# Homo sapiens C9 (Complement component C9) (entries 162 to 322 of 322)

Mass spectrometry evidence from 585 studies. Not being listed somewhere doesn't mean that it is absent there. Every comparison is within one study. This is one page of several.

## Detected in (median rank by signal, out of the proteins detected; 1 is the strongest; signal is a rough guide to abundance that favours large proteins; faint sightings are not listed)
Burkitt lymphoma tumor: rank 1600 of 4900 (1 study)
intermediate monocytes: rank 1500 of 4100 (1 study)
primary hepatocytes: rank 1800 of 5400 (2 studies, 1700 to 1800)
rectal cancer: rank 1500 of 4000 (1 study)
platelets: rank 1400 of 3300 (4 studies, 700 to 2300)
pancreas: rank 1800 of 5400 (4 studies, 720 to 3400)
skeletal muscle: rank 1300 of 3000 (9 studies, middle half 1000 to 1400)
tonsil: rank 1500 of 3600 (2 studies, 620 to 2400)
gingiva: rank 960 of 1400 (1 study)
meningioma: rank 1200 of 2100 (1 study)
blood platelets: rank 1600 of 3700 (2 studies, 1200 to 2000)
esophagus: rank 2000 of 5800 (3 studies, 1000 to 2400)
exocrine pancreas: rank 2200 of 6700 (1 study)
olfactory bulb: rank 1600 of 3300 (1 study)
amnion: rank 1300 of 2100 (1 study)
soleus muscle: rank 1900 of 4700 (2 studies, 1300 to 2500)
medulloblastoma: rank 2500 of 7700 (2 studies, 2400 to 2600)
medulloblastoma tumor: rank 2600 of 8300 (1 study)
cerebellum: rank 1800 of 3800 (2 studies, 1700 to 1900)
pancreatic islets: rank 2200 of 5200 (2 studies, 900 to 3500)
colorectal adenoma: rank 2200 of 5200 (2 studies, 1200 to 3200)
hepatocytes: rank 2000 of 3500 (7 studies, 860 to 2200)
glioblastoma tumor: rank 1900 of 3100 (1 study)
white matter: rank 2800 of 6900 (1 study)
CA1 region of hippocampus: rank 2600 of 5300 (1 study)
jejunal mucosa: rank 2900 of 6400 (1 study)
pelvis bone marrow: rank 2800 of 5500 (1 study)
sperm: rank 2800 of 5400 (2 studies, 1400 to 4300)
honeycomb cyst airway: rank 2300 of 3500 (1 study)
endometrium: rank 2500 of 4000 (1 study)
peripheral blood mononuclear cells: rank 3300 of 6500 (2 studies, 3000 to 3600)
colon goblet cells: rank 3400 of 6800 (1 study)
brain: rank 3200 of 5700 (2 studies, 2900 to 3400)
vertebra bone marrow: rank 3300 of 5400 (1 study)
perirhinal cortex: rank 3400 of 4900 (1 study)

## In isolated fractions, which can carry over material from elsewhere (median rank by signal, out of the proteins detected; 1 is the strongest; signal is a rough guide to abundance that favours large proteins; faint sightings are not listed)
amniotic fluid, depleted of abundant proteins (Homo sapiens with Human cytomegalovirus): rank 31 of 960 (1 study)
kidney machine perfusate, depleted of abundant proteins: rank 27 of 600 (1 study)
musculoskeletal amyloidoma, Congo red-positive regions: rank 18 of 260 (1 study)
ascites, extracellular vesicles: rank 56 of 1600 (2 studies, 13 to 98)
blood plasma, depleted of abundant proteins (Homo sapiens with Salmonella enterica): rank 27 of 350 (1 study)
skin, amyloid fibril extract: rank 66 of 1900 (1 study)
pericardial fluid, depleted of abundant proteins: rank 31 of 380 (1 study)
lung, extracellular vesicles: rank 71 of 1800 (1 study)
blood plasma, bead-enriched proteins: rank 26 of 240 (1 study)
blood, depleted of abundant proteins: rank 46 of 710 (1 study)
aortic valve, extracellular vesicles: rank 54 of 900 (1 study)
carotid atherosclerotic plaque, extracellular vesicles: rank 56 of 980 (2 studies, 56 to 57)
cerebrospinal fluid, bead-enriched fraction: rank 54 of 880 (1 study)
synovial fluid, depleted of abundant proteins: rank 35 of 350 (1 study)
blood plasma, depleted of abundant proteins: rank 44 of 510 (37 studies, middle half 34 to 52)
blood serum, depleted of abundant proteins: rank 44 of 440 (19 studies, middle half 34 to 50)
amniotic fluid, extracellular vesicles: rank 130 of 3400 (3 studies, 28 to 200)
cerebrospinal fluid, extracellular vesicles: rank 90 of 1300 (1 study)
blood plasma, extracellular vesicles: rank 78 of 930 (10 studies, middle half 78 to 160)
blood plasma, extracellular vesicles (Homo sapiens with Leishmania infantum): rank 45 of 300 (1 study)
blood serum, extracellular vesicles (Homo sapiens with Mycobacterium tuberculosis): rank 52 of 390 (1 study)
ascites, depleted of abundant proteins: rank 54 of 420 (1 study)
aortic valve, core matrisome extract: rank 75 of 740 (1 study)
hemodialysis filter membrane eluate, eluate: rank 91 of 1000 (1 study)
vitreous humor, depleted of abundant proteins: rank 42 of 210 (1 study)
cerebrospinal fluid, depleted of abundant proteins: rank 80 of 750 (3 studies, 79 to 83)
blood serum, extracellular vesicles: rank 74 of 580 (2 studies, 68 to 80)
blood serum, pH 3 detergent phase fraction: rank 37 of 140 (1 study)
blood serum, pH 11 aqueous phase fraction: rank 44 of 180 (1 study)
blood serum, pH 11 detergent phase fraction: rank 43 of 160 (1 study)
atherosclerotic plaque, culture medium: rank 83 of 470 (1 study)
ovary, extracellular matrix-enriched fraction: rank 62 of 220 (1 study)
breast adipose tissue, extracellular vesicles: rank 210 of 2300 (1 study)
urine, extracellular vesicles: rank 210 of 2200 (4 studies, 120 to 850)
skin, cellular extract: rank 180 of 1500 (1 study)
palmar fascia, decellularized extracellular matrix: rank 99 of 430 (1 study)
lung, extracellular matrix: rank 86 of 320 (1 study)
wound fluid, peptide fraction (<30 kDa filtrate): rank 150 of 840 (1 study)
retina, RIPA buffer extract: rank 380 of 4600 (1 study)
aorta, whole extract: rank 200 of 1200 (1 study)
aorta, anion exchange early peak: rank 200 of 1200 (1 study)
ascites, soluble fraction: rank 120 of 380 (1 study)
aorta, anion exchange late peak: rank 200 of 1200 (1 study)
bronchoalveolar lavage fluid, depleted of abundant proteins: rank 210 of 1200 (2 studies, 210 to 220)
aqueous humor, depleted of abundant proteins: rank 140 of 530 (1 study)
lung scaffold, decellularized extracellular matrix: rank 140 of 480 (1 study)
lung, insoluble fraction: rank 230 of 1400 (1 study)
blood plasma, perchloric acid-soluble fraction: rank 170 of 660 (1 study)
leukocyte- and platelet-rich fibrin, culture medium: rank 200 of 900 (1 study)
platelets, secretome: rank 370 of 1900 (1 study)
appendix, lysosome-enriched fraction: rank 400 of 2100 (1 study)
placenta, extracellular matrix: rank 290 of 1100 (1 study)
aorta, heparin cation exchange peak: rank 440 of 1900 (1 study)
retina, lysis buffer extract: rank 800 of 4400 (1 study)
liver, microsomes: rank 1100 of 3800 (1 study)
metastatic melanoma tissue, extracellular vesicles: rank 1700 of 6000 (1 study)

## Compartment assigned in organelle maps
mitochondrion (UniProt gives secreted and target cell membrane): NCI-H2009 cells

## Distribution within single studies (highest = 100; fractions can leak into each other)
hepatocytes 100, Kupffer cells 32
dermis 100, subcutis 92, epidermis 20, stratum corneum 15
skull 100, vertebra 38, pelvis 23
white adipose tissue 100, stromal vascular fraction 48
gastric tumor stroma 100, gastric tumor tissue immune cells 49, gastric tumor tissue 15

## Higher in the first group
blood plasma of infants | biliary atresia vs healthy controls | 1.5x (n=9)
Top14 abundant-protein-depleted blood plasma from adult humans | COVID-19 pneumonia vs healthy donors | 2.1x (n=10)
blood plasma from adult human patients with a rare dermatological genetic disease vs blood plasma from adult human control patients | rare dermatological genetic disease patients vs control patients | 1.8x (n=5)
immunodepleted blood plasma of adult volunteers in a typhoid challenge study | wild-type toxigenic S. Typhi infection at diagnosis vs baseline before infection | 1.5x (n=10)
immunodepleted blood plasma of adult volunteers in a typhoid challenge study | toxin-negative S. Typhi infection at diagnosis vs baseline before infection | 1.7x (n=10)
extracellular vesicles isolated from human blood plasma | severe vs mild COVID-19 | 1.8x (n=8)
blood plasma of adult humans | subacute spinal cord injury vs uninjured | 1.9x (n=15)
low molecular weight protein fraction of human serum | gastric carcinoma after surgery vs healthy controls | 2.1x (n=13)
high-abundance-protein-depleted serum from adult humans | COVID-19 patients vs healthy controls | 1.5x (n=7)
serum extracellular vesicles from healthy adult volunteers in a TB risk study | activated TB vs controls | 1.7x (n=16)
extracellular vesicles isolated from human serum | tuberculosis at diagnosis vs controls | 1.7x (n=16)
serum from human adults | ARDS vs healthy controls | 2x (n=5)
serum from human adults | ventilator-associated pneumonia vs healthy controls | 2.5x (n=4)
human blood serum | multiple myeloma vs healthy control | 1.5x (n=5)
cerebrospinal fluid from human patients | subarachnoid hemorrhage vs control | 1.8x (n=4)
colorectal carcinoma tissue vs colorectal adenoma tissue | colorectal cancer vs adenoma | 1.6x (n=30)
purified Chlamydia trachomatis L2 elementary bodies after incubation with human serum | normal human serum vs heat-inactivated human serum | quantified only in normal serum (n=3)
esophageal biopsies from humans | Barrett's esophagus vs normal esophagus | 2.9x (n=5)
frontal cortex tissue homogenates from human donors | cerebral amyloid angiopathy vs non-demented controls (Braak 0-3) | 1.5x (n=5)
intestinal biopsies (ileum or colon) from newly diagnosed, treatment-naive patients and healthy controls | Crohn's disease vs healthy control | 2.6x (n=67)
formalin-fixed paraffin-embedded kidney explant tissue from humans | diabetic kidney disease vs non-diseased kidney | 2.2x (n=5)
formalin-fixed paraffin-embedded pancreas tissue from people | acinar cell carcinoma vs normal | 2.1x (n=9)
formalin-fixed paraffin-embedded pancreas tissue from people | pancreatoblastoma vs normal | 2x (n=9)
formalin-fixed paraffin-embedded pancreas tissue from people | pancreatic ductal adenocarcinoma vs normal | 5.3x (n=9)
platelet-rich plasma from healthy human volunteers, depleted of high-abundance proteins | elderly vs young adults | 3.9x (n=6)
laser-microdissected cells from formalin-fixed prostate tissue of a patient with signet ring cell carcinoma | signet ring carcinoma cells vs non-cancerous epithelial cells | 6.9x (n=3)
formalin-fixed paraffin-embedded testis biopsies from men with azoospermia | Sertoli cell only syndrome vs obstructive azoospermia with normal spermatogenesis | 2.3x (n=9)
urine of adult people | CKD stage 3 vs healthy controls | 11x (n=6)
urine of adult people | CKD stage 5 vs healthy controls | 110x (n=6)
urine of adult people | CKD stage 5 vs CKD stage 1 | 40x (n=9)
urine of adult people | pulmonary tuberculosis vs lung cancer | 2.7x (n=15)
urine of human adults | Crohn's disease vs healthy controls | 2.1x (n=50)
urine of people in living kidney transplantation | recipients 4 weeks after transplantation vs donors before transplantation | 3.9x (n=23)
tissue-engineered human veins | reconditioning with whole blood vs decellularized | 2.8x (n=15)
vitreous humor of patients undergoing vitrectomy, depleted of abundant proteins | proliferative diabetic retinopathy vs idiopathic epiretinal membrane | 1.8x (n=4)

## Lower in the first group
adrenal gland tissue from children | adrenocortical tumour vs normal adrenal tissue | 1.8x (n=32)
blood plasma of children | MIS-C fully recovered vs MIS-C acute stage | 2x (n=8)
serum from human adults depleted of abundant proteins | 4 months after COVID-19 vs acute phase | 2.2x (n=16)
surgically resected breast tissue from patients with triple-negative breast cancer | triple-negative breast tumor vs matched adjacent non-tumor tissue | 2.2x (n=9)
human carotid artery tissue | complicated lesion vs atheromatous plaque | 3x (n=5)
microdissected parenchymal regions of pancreas from pancreatic ductal adenocarcinoma patients | neoplastic parenchyma vs histologically healthy acinar parenchyma | 1.9x (n=9)
3D spheroids of primary human hepatocytes | serum-free substitute vs fetal bovine serum at seeding, 2 weeks culture | 4x (n=4)
3D spheroids of primary human hepatocytes | serum-free substitute vs fetal bovine serum at seeding, 3 weeks culture | 3.3x (n=4)
formalin-fixed paraffin-embedded liver tissue from patients with hepatocellular carcinoma | lymphocyte-rich hepatocellular carcinoma vs adjacent normal tissue | 1.8x (n=13)
WHO grade I meningioma tumour tissue from patients | formalin-fixed paraffin-embedded vs fresh frozen preservation | 1.8x (n=8)
skin biopsies of human volunteers and psoriasis patients | psoriatic lesional skin vs healthy skin | 2.7x (n=5)
skin tape strips from adults with moderate-to-severe atopic dermatitis, abrocitinib arm | abrocitinib 4 weeks vs before treatment, lesional skin | 2.8x (n=11)

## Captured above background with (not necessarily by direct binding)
pooled human plasma affinity-enriched on Strep-Tactin resin with a tagged bait | streptolysin O pull-down vs C5a peptidase pull-down | 2.3x (n=3, technical repeats)
pooled human plasma affinity-enriched on Strep-Tactin resin with a tagged bait | streptolysin O pull-down vs GFP pull-down, 50% plasma | quantified only in SLO 50% (n=3, technical repeats)
pooled human plasma affinity-enriched on Strep-Tactin resin with a tagged bait | streptolysin O pull-down vs GFP pull-down, undiluted plasma | quantified only in SLO 100% (n=3, technical repeats)
pooled human plasma affinity-enriched on Strep-Tactin resin with a tagged bait | streptolysin O pull-down vs C5a peptidase pull-down, undiluted plasma | quantified only in SLO 100% (n=3, technical repeats)
Strep-Tactin pull-downs from pooled human blood plasma | streptolysin O pull-down vs GFP alone, undiluted plasma | 30x (n=3, technical repeats)
Strep-Tactin pull-downs from pooled human blood plasma | streptolysin O pull-down vs GFP alone, plasma diluted to 50% | 17x (n=3, technical repeats)

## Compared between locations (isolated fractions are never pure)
Homo sapiens cerebrospinal fluid | extracellular vesicles vs input CSF | 2.3x higher (n=2, technical repeats)
laser-capture microdissected formalin-fixed lung tissue from humans | fibroblastic foci vs IPF alveoli | 3.7x higher (n=12)
Homo sapiens | tumor cell regions vs cancer-associated fibroblast regions | 6.3x lower (n=3)
Homo sapiens | liver sinusoidal endothelial cells vs hepatocytes | quantified only in Hepatocytes (n=3)
laser-microdissected formalin-fixed paraffin-embedded lung sections from people with idiopathic pulmonary fibrosis | blood vessels vs alveoli | 7.1x higher (n=3)
Homo sapiens | stroma vs tumor epithelium | 7.9x higher (n=15)
Homo sapiens | red blood cells vs dermal interstitial fluid | 63x lower (n=5)
Homo sapiens | skull vs pelvis | 3.3x higher (n=15)
Homo sapiens | skull vs vertebra | 2.1x higher (n=15)
Homo sapiens | subacromial bursa vs supraspinatus tendon | 3.3x lower (n=7)
Homo sapiens | whole adipose tissue vs stromal vascular fraction | 2.2x higher (n=7)